ZMO2007, DUF2155 domain-containing protein in Zymomonas mobilis

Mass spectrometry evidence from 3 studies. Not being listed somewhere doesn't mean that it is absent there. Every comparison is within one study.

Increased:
* cellobiose-adapted growth vs glucose growth [cell pellets of Zymomonas mobilis ZM4 expressing Caulobacter crescentus glycosyl hydrolase GH3]: 2.6x (n=3)
* sucrose-adapted growth vs glucose growth [cell pellets of Zymomonas mobilis ZM4 expressing Caulobacter crescentus glycosyl hydrolase GH3]: 1.6x (n=3)
* minimal vs rich medium, anaerobic, stationary phase [Zymomonas mobilis ZM4 cells grown in minimal medium with glucose vs Zymomonas mobilis ZM4 cells grown in rich medium with glucose]: 1.7x (n=3)

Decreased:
* 50% hydrolysate vs minimal medium [Zymomonas mobilis ZM4 cultures grown anaerobically]: 1.9x (n=3)
* 100% hydrolysate vs minimal medium [Zymomonas mobilis ZM4 cultures grown anaerobically]: 2.1x (n=3)